## Actin-7 (ZEAMMB73_Zm00001d034421) in Zea mays

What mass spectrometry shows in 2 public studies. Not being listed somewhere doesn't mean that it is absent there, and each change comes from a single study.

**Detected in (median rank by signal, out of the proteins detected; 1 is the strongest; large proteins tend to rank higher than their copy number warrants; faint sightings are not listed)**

callus	#230 of 1400 (1 study)
embryo	#350 of 1700 (1 study)
root	#1400 of 2100 (1 study)

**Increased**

callus induced from immature embryo (one month) vs immature embryo — callus induced in culture from immature zygotic embryos of maize Tuxpeño VS-535 vs immature zygotic embryos of maize Tuxpeño VS-535 — 1.7-fold (n=3)
callus induced from mature embryo (one month) vs mature embryo — callus induced in culture from mature zygotic embryos of maize Tuxpeño VS-535 vs mature zygotic embryos of maize Tuxpeño VS-535 — 4.7-fold (n=3)

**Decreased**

mature embryo vs immature embryo — mature zygotic embryos of maize Tuxpeño VS-535 vs immature zygotic embryos of maize Tuxpeño VS-535 — 1.9-fold (n=3)